== Neurospora crassa cat-1 Catalase-1 ==

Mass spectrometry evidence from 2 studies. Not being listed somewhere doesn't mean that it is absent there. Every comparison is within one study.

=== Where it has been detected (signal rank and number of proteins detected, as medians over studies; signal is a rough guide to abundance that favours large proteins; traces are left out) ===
conidia; no. 27 of 3600 (1 study)
mycelium; no. 300 of 3600 (1 study)
cultured cells; no. 400 of 3600 (1 study)